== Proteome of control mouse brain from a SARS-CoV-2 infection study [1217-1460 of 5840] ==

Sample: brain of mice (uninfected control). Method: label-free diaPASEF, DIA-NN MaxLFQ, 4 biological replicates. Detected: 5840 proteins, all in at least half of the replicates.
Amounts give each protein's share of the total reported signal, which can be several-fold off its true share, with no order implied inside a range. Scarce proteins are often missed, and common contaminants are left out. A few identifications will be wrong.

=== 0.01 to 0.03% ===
Phosphatidylserine lipase ABHD16A (Abhd16a)
Costars family protein ABRACL (Abracl)
Complex I assembly factor ACAD9, mitochondrial (Acad9)
Aggrecan core protein (Acan)
Acetyl-CoA acetyltransferase, cytosolic (Acat2)
Acrosin-binding protein (Acrbp)
Alpha-actinin-2 (Actn2)
Adenylosuccinate synthetase isozyme 2 (Adss2)
Mitochondrial inner membrane m-AAA protease component AFG3L2 (Afg3l2)
Arf-GAP with GTPase, ANK repeat and PH domain-containing protein 3 (Agap3)
Glycogen debranching enzyme (Agl)
Apoptosis-inducing factor 1, mitochondrial (Aifm1)
RAC-beta serine/threonine-protein kinase (Akt2)
CD166 antigen (Alcam)
Delta-1-pyrroline-5-carboxylate dehydrogenase, mitochondrial (Aldh4a1)
4-trimethylaminobutyraldehyde dehydrogenase (Aldh9a1)
AP-3 complex subunit beta-2 (Ap3b2)
DCC-interacting protein 13-alpha (Appl1)
Rho guanine nucleotide exchange factor 7 (Arhgef7)
cAMP-regulated phosphoprotein 19 (Arpp19)
Arylsulfatase B (Arsb)
Outer mitochondrial transmembrane helix translocase (Atad1)
Caytaxin (Atcay)
Copper transport protein ATOX1 (Atox1)
ATP synthase mitochondrial F1 complex assembly factor 1 (Atpaf1)
Large proline-rich protein BAG6 (Bag6)
Branched-chain-amino-acid aminotransferase, cytosolic (Bcat1)
Biliverdin reductase A (Blvra)
Flavin reductase (NADPH) (Blvrb)
BTB/POZ domain-containing protein 17 (Btbd17)
Phospholipid transfer protein C2CD2L (C2cd2l)
Voltage-dependent calcium channel gamma-3 subunit (Cacng3)
Calretinin (Calb2)
Calcium-binding and coiled-coil domain-containing protein 1 (Calcoco1)
Calcium/calmodulin-dependent protein kinase type IV (Camk4)
Calcium/calmodulin-dependent protein kinase kinase 2 (Camkk2)
Caskin-1 (Caskin1)
Carbonyl reductase [NADPH] 3 (Cbr3)
Cell cycle and apoptosis regulator protein 2 (Ccar2)
Hsp90 co-chaperone Cdc37 (Cdc37)
CUGBP Elav-like family member 2 (Celf2)
Cofilin-2 (Cfl2)
MICOS complex subunit Mic25 (Chchd6)
Cytoskeleton-associated protein 5 (Ckap5)
Chloride intracellular channel protein 4 (Clic4)
N-acylneuraminate cytidylyltransferase (Cmas)
CKLF-like MARVEL transmembrane domain-containing protein 4 (Cmtm4)
Contactin-associated protein-like 2 (Cntnap2)
Catechol O-methyltransferase (Comt)
Catechol O-methyltransferase domain-containing protein 1 (Comtd1)
Coatomer subunit beta' (Copb2)
COP9 signalosome complex subunit 7a (Cops7a)
Palmitoyl thioesterase CPT1C (Cpt1c)
Cysteine-rich protein 2 (Crip2)
Rootletin (Crocc)
Casein kinase I isoform gamma-2 (Csnk1g2/Csnk1g3)
Chondroitin sulfate proteoglycan 5 (Cspg5)
Catenin delta-2 (Ctnnd2)
Cytoplasmic FMR1-interacting protein 1 (Cyfip1)
Cholesterol 24-hydroxylase (Cyp46a1)
CYFIP-related Rac1 interactor A (Cyria)
m7GpppX diphosphatase (Dcps)
2,4-dienoyl-CoA reductase [(3E)-enoyl-CoA-producing], mitochondrial (Decr1)
Dehydrogenase/reductase SDR family member 1 (Dhrs1)
Disks large-associated protein 3 (Dlgap3)
DnaJ homolog subfamily B member 1 (Dnajb1)
Enoyl-CoA delta isomerase 1, mitochondrial (Eci1)
Elongation factor 1-delta (Eef1d)
Protein EFR3 homolog B (Efr3b)
Eukaryotic translation initiation factor 2 subunit 1 (Eif2s1)
Eukaryotic translation initiation factor 3 subunit C (Eif3c)
Eukaryotic translation initiation factor 4 gamma 1 (Eif4g1)
ELAV-like protein 2 (Elavl2/Elavl3/Elavl4)
EPM2A-interacting protein 1 (Epm2aip1)
Bifunctional glutamate/proline--tRNA ligase (Eprs1)
Exocyst complex component 2 (Exoc2)
Oxaloacetate tautomerase Fahd2a, mitochondrial (Fahd2a)
Protein FAM162A (Fam162a)
FERM, ARHGEF and pleckstrin domain-containing protein 1 (Farp1)
F-box only protein 2 (Fbxo2)
F-box only protein 41 (Fbxo41)
Farnesyl pyrophosphate synthase (Fdps)
Ferrochelatase, mitochondrial (Fech)
Peptidyl-prolyl cis-trans isomerase FKBP5 (Fkbp5)
Ferritin light chain 1 (Ftl1)
Gamma-aminobutyric acid receptor subunit alpha-1 (Gabra1)
Trifunctional purine biosynthetic protein adenosine-3 (Gart)
Ganglioside-induced differentiation-associated protein 1 (Gdap1)
ADP-ribosylation factor-binding protein GGA1 (Gga1)
Glutathione hydrolase 7 (Ggt7)
Glycerol kinase (Gk)
Glutaredoxin-1 (Glrx)
GMP reductase 1 (Gmpr)
Guanine nucleotide-binding protein subunit alpha-13 (Gna13)
Guanine nucleotide-binding protein G(I)/G(S)/G(O) subunit gamma-13 (Gng13)
Glycerophosphocholine phosphodiesterase GPCPD1 (Gpcpd1)
Phospholipid hydroperoxide glutathione peroxidase GPX4 (Gpx4)
GrpE protein homolog 1, mitochondrial (Grpel1)
Eukaryotic peptide chain release factor GTP-binding subunit ERF3A (Gspt1)
Glutathione S-transferase P 1 (Gstp1)
Guanylate kinase (Guk1)
Histone H1.5 (H1-5)
Histone H2B type 2-E (H2bc21/H2bc26/H2bu2)
Hepatoma-derived growth factor-related protein 3 (Hdgfl3)
Hydroxymethylglutaryl-CoA synthase, cytoplasmic (Hmgcs1)
Heterogeneous nuclear ribonucleoprotein M (Hnrnpm)
Heterochromatin protein 1-binding protein 3 (Hp1bp3)
Hemopexin (Hpx)
GTPase HRas (Hras)
Heat shock-related 70 kDa protein 2 (Hspa2)
Isoleucine--tRNA ligase, cytoplasmic (Iars1)
Isoleucine--tRNA ligase, mitochondrial (Iars2)
Interleukin enhancer-binding factor 2 (Ilf2)
Interleukin enhancer-binding factor 3 (Ilf3)
Inositol polyphosphate 1-phosphatase (Inpp1)
Inositol 1,4,5-trisphosphate-gated calcium channel ITPR1 (Itpr1)
Isovaleryl-CoA dehydrogenase, mitochondrial (Ivd)
Potassium voltage-gated channel subfamily A member 1 (Kcna1)
KH domain-containing, RNA-binding, signal transduction-associated protein 1 (Khdrbs1)
Kinesin-like protein KIF1A (Kif1a)
Kinesin-1 heavy chain (Kif5b)
Kinesin light chain 2 (Klc2)
Leucine carboxyl methyltransferase 1 (Lcmt1)
Leucine-rich repeat LGI family member 3 (Lgi3)
Leucine-rich repeat and immunoglobulin-like domain-containing nogo receptor-interacting protein 1 (Lingo1)
Alpha-2-macroglobulin receptor-associated protein (Lrpap1)
Leucine-rich repeat-containing protein 47 (Lrrc47)
Leucine-rich repeat-containing protein 7 (Lrrc7)
Acyl-protein thioesterase 2 (Lypla2)
Cation-dependent mannose-6-phosphate receptor (M6pr)
Microtubule-associated protein 1S (Map1s)
MAP6 domain-containing protein 1 (Map6d1)
Ensconsin (Map7)
Mitogen-activated protein kinase 10 (Mapk10)
Microtubule-associated protein RP/EB family member 1 (Mapre1)
Methionine adenosyltransferase 2 subunit beta (Mat2b)
Calcium uptake protein 3, mitochondrial (Micu3)
Malectin (Mlec)
Adenylyltransferase and sulfurtransferase MOCS3 (Mocs3)
Mitochondrial pyruvate carrier 1 (Mpc1)
MAGUK p55 subfamily member 3 (Mpp3)
Ras-related protein M-Ras (Mras)
Large ribosomal subunit protein uL14m (Mrpl14)
C-1-tetrahydrofolate synthase, cytoplasmic (Mthfd1)
Phosphatidylinositol-3-phosphate phosphatase MTMR1 (Mtmr1)
NADH-ubiquinone oxidoreductase chain 5 (Mtnd5)
NCK-interacting protein with SH3 domain (Nckipsd)
NADH dehydrogenase [ubiquinone] 1 alpha subcomplex subunit 3 (Ndufa3)
Nectin-1 (Nectin1)
Neuroligin-2 (Nlgn2)
Neurexin-3 (Nrxn3)
Cytosolic purine 5'-nucleotidase (Nt5c2)
Nuclear migration protein nudC (Nudc)
Cleavage and polyadenylation specificity factor subunit 5 (Nudt21)
Protein numb homolog (Numb)
OCIA domain-containing protein 1 (Ociad1)
Protein O-GlcNAcase (Oga)
Noelin (Olfm1)
Platelet-activating factor acetylhydrolase IB subunit alpha1 (Pafah1b3)
Bifunctional phosphoribosylaminoimidazole carboxylase/phosphoribosylaminoimidazole succinocarboxamide synthetase (Paics)
Polyadenylate-binding protein-interacting protein 1 (Paip1)
Serine/threonine-protein kinase PAK 1 (Pak1)
Programmed cell death 6-interacting protein (Pdcd6ip)
Protein disulfide-isomerase A4 (Pdia4)
[Pyruvate dehydrogenase (acetyl-transferring)] kinase isozyme 3, mitochondrial (Pdk3)
PEX5-related protein (Pex5l)
Phosphatidylinositol-binding clathrin assembly protein (Picalm)
Inactive phospholipase C-like protein 2 (Plcl2)
Phospholipid phosphatase-related protein type 4 (Plppr4)
NADPH--cytochrome P450 reductase (Por)
Liprin-alpha-2 (Ppfia2)
Serine/threonine-protein phosphatase 2A 56 kDa regulatory subunit epsilon isoform (Ppp2r5e)
cAMP-dependent protein kinase type II-alpha regulatory subunit (Prkar2a)
Proline-rich transmembrane protein 3 (Prrt3)
Paraspeckle component 1 (Pspc1)
Phosphoserine phosphatase (Psph)
Receptor-type tyrosine-protein phosphatase S (Ptprs)
Ras-related protein Rab-35 (Rab35)
Ras-related protein Rab-5A (Rab5a)
Ras-related protein Rab-8B (Rab8b)
Ras-related protein Ral-A (Rala)
Rap1 GTPase-activating protein 1 (Rap1gap)
Rap guanine nucleotide exchange factor 2 (Rapgef2)
Histone-binding protein RBBP4 (Rbbp4/Rbbp7)
Serine hydrolase RBBP9 (Rbbp9)
RNA binding protein fox-1 homolog 3 (Rbfox3/Rbfox2)
RNA-binding protein 3 (Rbm3)
Retinol dehydrogenase 14 (Rdh14)
RAB11-binding protein RELCH (Relch)
Regulator of G-protein signaling 6 (Rgs6)
Regulating synaptic membrane exocytosis protein 1 (Rims1)
Ribonuclease inhibitor (Rnh1)
Large ribosomal subunit protein uL5 (Rpl11)
Large ribosomal subunit protein eL24 (Rpl24)
Large ribosomal subunit protein eL30 (Rpl30)
Small ribosomal subunit protein uS11 (Rps14)
Small ribosomal subunit protein uS5 (Rps2)
RNA transcription, translation and transport factor protein (RTRAF)
Ryanodine receptor 2 (Ryr2)
Phosphatidylinositol-3-phosphatase SAC1 (Sacm1l)
Secretory carrier-associated membrane protein 1 (Scamp1)
Sodium channel regulatory subunit beta-2 (Scn2b)
SEC14-like protein 2 (Sec14l2)
Methanethiol oxidase (Selenbp1)
Endophilin-A2 (Sh3gl1)
Endophilin-B1 (Sh3glb1)
SH3 and multiple ankyrin repeat domains protein 3 (Shank3)
Protein shisa-7 (Shisa7)
Monocarboxylate transporter 2 (Slc16a7)
Sodium/potassium/calcium exchanger 4 (Slc24a4)
Mitochondrial glutamate carrier 2 (Slc25a18)
Mitochondrial outer membrane protein SLC25A46 (Slc25a46)
Sodium-coupled neutral amino acid transporter 3 (Slc38a3)
Band 3 anion transport protein (Slc4a1)
Structural maintenance of chromosomes flexible hinge domain-containing protein 1 (Smchd1)
Spermidine synthase (Srm)
SRSF protein kinase 2 (Srpk2)
Translocon-associated protein subunit alpha (Ssr1)
STE20/SPS1-related proline-alanine-rich protein kinase (Stk39)
Serine-threonine kinase receptor-associated protein (Strap)
Striatin (Strn)
Sulfotransferase 4A1 (Sult4a1)
Synaptojanin-2-binding protein (Synj2bp)
Thimet oligopeptidase (Thop1)
Mitochondrial import inner membrane translocase subunit TIM44 (Timm44)
Mitochondrial import inner membrane translocase subunit TIM50 (Timm50)
Cell cycle control protein 50A (Tmem30a)
Tropomodulin-1 (Tmod1)
Target of Myb1 membrane trafficking protein (Tom1)
Tumor protein D54 (Tpd52l2)
Tropomyosin 3, related sequence 7 (Tpm3-rs7)
Tumor protein p63-regulated gene 1-like protein (Tprg1l)
Tripartite motif-containing protein 3 (Trim3)
Splicing factor U2AF 65 kDa subunit (U2af2)
SUMO-activating enzyme subunit 2 (Uba2)
Ubiquitin-like protein 4A (Ubl4a)
Ubiquitin carboxyl-terminal hydrolase isozyme L3 (Uchl3)
Ubiquitin carboxyl-terminal hydrolase 7 (Usp7)
Vacuolar protein sorting-associated protein 52 homolog (Vps52)
Actin-binding protein WASF3 (Wasf3)
WD repeat-containing protein 13 (Wdr13)
WD repeat-containing protein 54 (Wdr54)
Xaa-Pro aminopeptidase 1 (Xpnpep1)
Exportin-1 (Xpo1)